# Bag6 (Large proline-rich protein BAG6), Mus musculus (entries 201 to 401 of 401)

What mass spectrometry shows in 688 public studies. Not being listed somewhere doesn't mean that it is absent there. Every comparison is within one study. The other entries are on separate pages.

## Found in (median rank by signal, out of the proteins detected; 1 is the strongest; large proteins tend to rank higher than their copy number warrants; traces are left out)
* C2C12 myoblasts  no. 1000 of 1700 (1 study)
* leukemia stem cells  no. 1900 of 6100 (2 studies, 1600 to 2300)
* granulosa cells  no. 1400 of 3200 (1 study)
* left atrium  no. 1800 of 5300 (2 studies, 1400 to 2200)
* forepaw  no. 1500 of 3500 (1 study)
* lung  no. 2000 of 6300 (15 studies, middle half 1600 to 2200)
* preCFU-E bone marrow progenitors  no. 1700 of 4400 (1 study)
* spleen T cells  no. 1400 of 3300 (1 study)
* subcutaneous adipose tissue  no. 2000 of 6200 (2 studies, 1500 to 2400)
* primary hepatocytes  no. 1800 of 4900 (2 studies, 1700 to 1800)
* olfactory bulb  no. 1500 of 3600 (3 studies, 760 to 2100)
* Hepa 1-6 cells  no. 2000 of 6100 (2 studies, 1700 to 2300)
* gastrocnemius muscle  no. 1600 of 3800 (4 studies, 550 to 1900)
* alveolar macrophages  no. 1600 of 4000 (1 study)
* glomerulus  no. 2000 of 6100 (3 studies, 1500 to 2700)
* dorsal root ganglion  no. 2300 of 7900 (3 studies, 1500 to 2500)
* brown adipose tissue  no. 1700 of 4700 (8 studies, middle half 1500 to 2000)
* hepatocytes  no. 1900 of 5300 (4 studies, 1600 to 3700)
* spleen  no. 2100 of 6600 (11 studies, middle half 1900 to 2300)
* 2-cell embryo  no. 1200 of 2200 (1 study)
* gonadal white adipocytes  no. 2300 of 7600 (1 study)
* dentate gyrus granule cell layer  no. 1600 of 3700 (1 study)
* metaphase II oocytes  no. 1100 of 1600 (1 study)
* ventral tegmental area  no. 1500 of 3200 (1 study)
* inhibitory forebrain neurons  no. 1600 of 3800 (1 study)
* stomach  no. 2300 of 7700 (3 studies, 2000 to 2400)
* Hoxb8-derived neutrophils  no. 1700 of 3900 (1 study)
* back skin  no. 1600 of 3600 (1 study)
* Y1 cells  no. 1600 of 3400 (1 study)
* peritoneal mast cells  no. 1800 of 4700 (1 study)
* small intestine  no. 2100 of 6000 (2 studies, 1600 to 2600)
* lens fiber cells  no. 1300 of 2300 (1 study)
* preosteoclasts  no. 2000 of 5600 (1 study)
* cecal submucosal edema  no. 1200 of 2100 (1 study)
* hippocampal CA pyramidal cell layer  no. 1700 of 3800 (1 study)
* cardiomyocytes  no. 2100 of 5800 (2 studies, 1400 to 2800)
* monocytic MDSCs  no. 1200 of 1900 (1 study)
* subcutaneous white adipose tissue  no. 2200 of 6100 (3 studies, 1400 to 2500)
* liver  no. 2000 of 5300 (66 studies, middle half 1700 to 2500)
* reprogrammed hepatocytes  no. 1700 of 3800 (1 study)
* spinal cord macrophages  no. 2600 of 8400 (1 study)
* tenocytes  no. 2200 of 6200 (1 study)
* paw skin  no. 2400 of 6900 (2 studies, 2300 to 2400)
* kidney  no. 2200 of 5800 (16 studies, middle half 2000 to 2800)
* macrophages  no. 2100 of 5500 (2 studies, 1300 to 2900)
* brainstem  no. 2000 of 5000 (2 studies, 1800 to 2200)
* lymph node fibroblastic reticular cells  no. 1500 of 2800 (1 study)
* muscle  no. 1700 of 3500 (1 study)
* skeletal muscle  no. 1800 of 3700 (10 studies, middle half 1200 to 2000)
* osteoclasts  no. 1700 of 3400 (1 study)
* pancreas  no. 2500 of 7400 (2 studies, 2200 to 2800)
* colon  no. 1900 of 4400 (8 studies, middle half 1600 to 2100)
* cecum  no. 1900 of 4200 (1 study)
* large intestine  no. 2500 of 7300 (1 study)
* peritoneal macrophages  no. 2500 of 6800 (1 study)
* colon epithelial cells  no. 2300 of 5800 (4 studies, 720 to 3000)
* microglia  no. 2400 of 6100 (8 studies, middle half 2100 to 3000)
* bone marrow-derived macrophages (Mus musculus with Mycobacterium avium)  no. 1400 of 2100 (1 study)
* aorta  no. 2000 of 4200 (2 studies, 1900 to 2100)
* colon epithelium (Mus musculus with Citrobacter rodentium)  no. 2400 of 6300 (1 study)
* preMegE bone marrow progenitors  no. 2000 of 4200 (1 study)
* γδT17 cells  no. 2400 of 6100 (1 study)
* saliva  no. 1600 of 2700 (1 study)
* lung neutrophils  no. 1900 of 4000 (2 studies, 1900 to 2000)
* kidney tubules  no. 2400 of 6100 (2 studies, 2300 to 2600)
* brain endothelial cells  no. 2100 of 4300 (5 studies, 1900 to 2600)
* cultured hippocampal neurons  no. 2100 of 4400 (1 study)
* bone marrow inflammatory monocytes  no. 2600 of 6700 (1 study)
* glomerular endothelial cells  no. 2000 of 4000 (1 study)
* thoracic aorta  no. 2900 of 7900 (1 study)
* mini-oocytes  no. 2600 of 6000 (1 study)
* muscle-tendon junction  no. 2000 of 3400 (1 study)
* Hoxb8-FL cells  no. 1700 of 2600 (1 study)
* KPK cells  no. 2000 of 3700 (1 study)
* dentate gyrus  no. 2100 of 3800 (2 studies, 1400 to 2800)
* cortical GFP-negative cells  no. 2300 of 4700 (1 study)
* peritoneal exudate cells  no. 2400 of 4700 (1 study)
* peripheral nerve  no. 1900 of 2900 (1 study)
* submandibular gland  no. 2200 of 3900 (1 study)
* sciatic nerve  no. 2600 of 5500 (6 studies, 910 to 3400)
* bone marrow neutrophils  no. 2300 of 4000 (3 studies, 1600 to 2300)
* KP-1 cells  no. 2100 of 3600 (1 study)
* sublingual gland  no. 2200 of 3900 (1 study)
* cortical thymic epithelial cells  no. 1900 of 2900 (1 study)
* intestinal epithelial cells  no. 3100 of 7300 (1 study)
* natural killer cells  no. 2500 of 4600 (1 study)
* small intestine epithelium  no. 2400 of 4200 (2 studies, 1800 to 2900)
* bone marrow-derived dendritic cells  no. 2100 of 3200 (1 study)
* mesangial cells  no. 2200 of 3500 (1 study)
* marginal zone B cells  no. 2700 of 4900 (1 study)
* splenic marginal zone B cells  no. 2700 of 4900 (1 study)
* splenic red pulp macrophages  no. 3100 of 6400 (1 study)
* Hoxb8-derived macrophages  no. 2600 of 4300 (1 study)
* circle of Willis  no. 2600 of 4000 (1 study)
* liver-recruited macrophages  no. 2900 of 4600 (1 study)
* blood basophils  no. 2600 of 3700 (1 study)
* blood myeloid cells  no. 3400 of 6000 (1 study)
* cancer-associated fibroblasts  no. 3600 of 5500 (1 study)

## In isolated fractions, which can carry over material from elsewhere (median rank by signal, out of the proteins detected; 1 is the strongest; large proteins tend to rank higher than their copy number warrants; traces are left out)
* hippocampus, cytosol  no. 380 of 7800 (1 study)
* cerebral cortex, cytosol  no. 400 of 8200 (1 study)
* pancreas, soluble fraction  no. 460 of 4000 (1 study)
* liver, extracellular matrix  no. 470 of 2800 (1 study)
* C2C12 cells, cytoplasm  no. 760 of 6900 (1 study)
* cerebral cortex, synaptosomes  no. 820 of 8100 (1 study)
* C2C12 cells, nucleus  no. 710 of 5800 (1 study)
* embryonic stem cells, nucleus  no. 610 of 4200 (1 study)
* iKras PDAC cells, OOPS organic phase  no. 510 of 2600 (1 study)
* MH-S cells, extracellular vesicles  no. 670 of 4300 (1 study)
* hippocampus, synaptosomes  no. 970 of 8100 (1 study)
* small intestinal epithelial cells, cytosol  no. 780 of 4900 (1 study)
* mesothelial cells, cytosol  no. 740 of 4200 (1 study)
* bone marrow, cytoplasm  no. 970 of 7300 (1 study)
* embryonic fibroblasts, cytoplasm  no. 520 of 2000 (1 study)
* brain and spinal cord, myelin  no. 870 of 4400 (1 study)
* embryonic stem cells, cytosol  no. 770 of 3300 (1 study)
* embryonic fibroblasts, membranes  no. 830 of 3700 (1 study)
* primary myoblasts, cytoplasm  no. 890 of 3800 (1 study)
* stem cells, chromatin  no. 950 of 4300 (1 study)
* cerebral cortex, synaptoneurosomes  no. 1400 of 8600 (1 study)
* 9091 pancreatic cancer cells, culture medium  no. 770 of 2700 (1 study)
* bone marrow neutrophils, neutrophil extracellular traps  no. 1000 of 4600 (1 study)
* bone marrow neutrophils, neutrophil extracellular traps (Mus musculus with SFTS virus)  no. 960 of 4200 (1 study)
* GT1-7 cells, mitochondria  no. 870 of 3400 (1 study)
* frontal cortex, synaptosomes  no. 820 of 3000 (1 study)
* GT1-7 cells, light organelle pellet  no. 910 of 3500 (1 study)
* retina, membranes  no. 1000 of 4200 (1 study)
* E0771 LM2 cells, plasma membrane  no. 930 of 3300 (1 study)
* brain endothelial cells, extracellular vesicles  no. 1300 of 4900 (1 study)
* lung, nuclear extract  no. 1600 of 7400 (1 study)
* kidney, nuclear extract  no. 1600 of 7200 (1 study)
* heart, membranes  no. 1500 of 4900 (1 study)
* gonadal white adipocytes, culture medium  no. 1700 of 6900 (1 study)
* small intestinal epithelial cells, membranes  no. 1800 of 6400 (1 study)
* striatum, synaptosomes  no. 2000 of 7800 (1 study)
* liver, nuclear extract  no. 1800 of 6500 (1 study)
* liver, cytoplasm  no. 2000 of 6600 (1 study)
* bone marrow, membranes  no. 2400 of 8500 (1 study)

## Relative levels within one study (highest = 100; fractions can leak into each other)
* thymus 100, spleen 18
* BV-2 cells 100, cultured microglia 62, microglia 40
* brain 100, gonadal adipose tissue 70, small intestine 69, liver 61, down to kidney 46
* fractions of neural stem cells: cytosol 100, whole 77, nucleus 27
* fractions of 4T1 cells: large extracellular vesicles 100, 2800 g pellet 77, blebbisomes 73, small extracellular vesicles 55, down to motile vesicles 16

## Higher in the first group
* LPS + IL-4 stimulation vs naive [primary B cells from mouse lymph nodes, activated in culture]: 2x (n=3)
* activated vs naive [primary B cells from mouse lymph nodes]: 1.9x (n=3)
* LPS and IL-4 (24 h) vs naive [CD19+ B cells sorted from lymph nodes of adult C57BL/6 mice]: 1.6x (n=3)
* anti-CD40 (40 h) vs naive [B cells purified from lymph nodes of adult C57BL/6 mice]: 1.5x (n=3)
* anti-CD40 + IL-4 (40 h) vs naive [B cells purified from lymph nodes of adult C57BL/6 mice]: 2.2x (n=3)
* anti-IgM (40 h) vs naive [B cells purified from lymph nodes of adult C57BL/6 mice]: 2.5x (n=3)
* anti-IgM + anti-CD40 (40 h) vs naive [B cells purified from lymph nodes of adult C57BL/6 mice]: 2.7x (n=3); this study has 2 more such comparisons
* CD3/CD28 stimulation for 48 h vs not stimulated, Foxk1 knockout [CD8+ T cells from wild-type mice]: 2.2x (n=4)
* cardiac-specific Cox10 knockout vs wild type [heart of young mice]: 1.4x (n=5)
* LPS (6 h) vs untreated, in MARCKS knockout cells [immortalized mouse macrophages with CRISPR MARCKS knockout]: 1.6x (n=3)
* LPS (24 h) vs untreated, in MARCKS knockout cells [immortalized mouse macrophages with CRISPR MARCKS knockout]: 1.5x (n=3)
* ethanol vs untreated, in wild-type cells [mouse kidney medullary (KM) cells]: 1.6x (n=3)
* hepatocyte-specific HyD-LIR-Venus expression (Alb-Cre) vs HyD-LIR flox/flox control without Cre [livers of 5-week-old HyD-LIR flox/flox mice]: 1.7x
* hepatocyte-specific Atg7 knockout vs control [cytoplasmic fraction of livers from 3-month-old C57BL/6 mice]: 2.4x
* hepatocyte Atg7 knockout with p62 S351A vs control [cytoplasmic fraction of livers from 3-month-old C57BL/6 mice]: 1.9x
* partial hepatectomy vs control [liver of mice]: 1.6x (n=7)
* LPS plus insulin vs saline control [lung of adult male C57BL/6 mice]: quantified only in LPS + insulin (n=3)
* lean-mouse adipocyte EVs (SEC) vs vehicle [SILAC heavy-labelled mouse MIN6 insulinoma cells]: 1.6x (n=4)
* lean-mouse adipocyte EVs (ultracentrifugation) vs vehicle [SILAC heavy-labelled mouse MIN6 insulinoma cells]: 1.7x (n=4)
* obese-mouse adipocyte EVs (ultracentrifugation) vs vehicle [SILAC heavy-labelled mouse MIN6 insulinoma cells]: 1.5x (n=4)
* 24 h activation with anti-CD3/CD28 vs resting, young mice [naive CD4+ T cells purified from spleens of mice]: 2.5x (n=3)
* high-fat diet vs control diet [subcutaneous white adipose tissue of adult male C57BL/6 mice]: 1.5x (n=6)

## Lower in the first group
* quizartinib (24 h) vs untreated [mouse Ba/F3 cells expressing FLT3-ITD with the insertion in the juxtamembrane domain]: 1.7x (n=4)
* p62 T352A knock-in vs p62 wild type, both with hepatocyte Atg7 knockout [cytoplasmic fraction of livers from 3-month-old C57BL/6 mice]: 1.6x
* 4F mini-oocytes (day 21) vs in vivo fully grown oocytes [oocyte-like cells (mini-oocytes) induced in culture from mouse embryonic stem cells vs fully grown oocytes collected from ovaries of mice]: 4.5x (n=3)
* 8F mini-oocytes (day 21) vs in vivo fully grown oocytes [oocyte-like cells (mini-oocytes) induced in culture from mouse embryonic stem cells vs fully grown oocytes collected from ovaries of mice]: 2.7x (n=3)
* valinomycin vs vehicle [mouse NIH-3T3 fibroblasts]: 1.6x (n=3)
* valinomycin with oleic acid vs valinomycin alone [mouse NIH-3T3 fibroblasts]: 1.6x (n=3)
* 4 weeks vs 1 week of age [spleen of C57BL/6J mice]: 1.6x (n=10)
* Mov10l1 conditional knockout vs littermate control [testes of adult mice]: 2.1x (n=5)

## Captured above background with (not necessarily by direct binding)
* anti-EZH2 pull-down vs IgG control [immunoprecipitates from the cytoplasmic fraction of mouse B16 melanoma cells]: quantified only in EZH2 IP (n=3)
* CD5-OST pull-down vs wild-type control pull-down, anti-CD3 and anti-CD4 stimulation for 120 s [Strep-Tactin pull-downs from short-term expanded primary CD4+ T cells of mice]: quantified only in CD5 120 s (n=3)
* β17-mCherry pull-down vs mCherry alone [anti-mCherry immunoprecipitates from lentivirally transduced primary cortical neurons of mouse embryos cultured in vitro]: 2.5x (n=4)
* β23-mCherry pull-down vs mCherry alone [anti-mCherry immunoprecipitates from lentivirally transduced primary cortical neurons of mouse embryos cultured in vitro]: 3.1x (n=4)
* wild-type bait pull-down vs control pull-down [affinity pull-downs from cultured mouse cells]: 2x (n=3)
* 10 µM sterculic acid vs vehicle, no LPS [streptavidin pull-downs of biotin-tetrazine clicked proteins from mouse DC2.4 dendritic cells]: 2.5x (n=3)
* 10 µM sterculic acid vs vehicle, both after 100 ng/mL LPS for 24 h [streptavidin pull-downs of biotin-tetrazine clicked proteins from mouse DC2.4 dendritic cells]: 2.4x (n=3)
* FLAG-Eif4a2 PTC pull-down vs empty FLAG vector [anti-FLAG pull-downs from Eif4a2-knockout mouse embryonic stem cells]: 54x (n=3)
* Avi-PLEKHS1 pull-down vs untagged control pull-down, Pten wild type [streptavidin pull-downs from prostate of mice]: 3.3x (n=2)

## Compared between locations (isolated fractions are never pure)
* MoVes vs small EVs [extracellular vesicles from mouse 4T1 breast cancer cells]: 3.1x lower (n=3)
* MoVes vs large EVs [extracellular vesicles from mouse 4T1 breast cancer cells]: 7.2x lower (n=3)
* brain capillary fraction vs whole brain lysate [Mus musculus]: 2.1x lower (n=4)
* isolated brain endothelial cells vs full brain tissue [Mus musculus]: 1.8x lower (n=4)
* nuclear extract vs cytosolic fraction [fractions of E14 mouse embryonic stem cells]: 11x lower (n=2)
* kidney vs brain [Mus musculus]: 1.4x lower (n=2)
* kidney vs liver, ZT7 [Mus musculus nuclear extract]: 1.7x higher (n=3)
* liver vs brain [Mus musculus]: 1.6x lower (n=2)
* liver vs brain [Mus musculus]: 1.4x lower (n=2)
* nucleus vs whole cell input [mouse neural stem cells]: 2.9x lower (n=4)
* nucleus vs cytosol [mouse neural stem cells]: 3.7x lower (n=4)
* exosomes vs parental cell lysate [Mus musculus T-cell blasts]: 2.2x lower (n=3)
* thymus vs spleen [Mus musculus]: 4.4x higher (n=3)

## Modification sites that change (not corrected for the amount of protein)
* S1103 phosphorylation (Q9Z1R2): Ybx1 shRNA knockdown vs non-targeting shRNA [mouse Ba/F3 pro-B cells expressing JAK2 V617F]: 1.9x lower (n=4)
* S1103 phosphorylation (Q9Z1R2): HBSS starvation (1 h) vs fed DMEM, in ULK1-re-expressing cells [ULK1/ULK2 double knockout mouse embryonic fibroblasts]: 1.5x higher (n=5)
* S1139 phosphorylation (Q9Z1R2): TrkC D240A;D242A knock-in vs wild type [cortex of 4-6 week-old mice]: 1.3x higher (n=4)
* S1139 phosphorylation (Q9Z1R2): HBSS starvation (1 h) vs fed DMEM, in ULK1-re-expressing cells [ULK1/ULK2 double knockout mouse embryonic fibroblasts]: 1.5x higher (n=5)
* S1139 phosphorylation (Q9Z1R2): 32 °C vs 37 °C, both in 350 mOsm/l medium [quiescent primary lung fibroblasts from mice, grown to confluence in culture]: 1.7x higher (n=2)
* S986 phosphorylation (Q9Z1R2): full-length Fgfr2 overexpression vs GFP [mouse NMuMG mammary epithelial cells stably expressing the indicated construct]: 2.3x lower (n=4)
* S995 phosphorylation (Q9Z1R2): JAK2 V617F vs wild-type JAK2, both untreated [mouse Ba/F3 pro-B cells expressing JAK2]: 1.6x higher (n=4)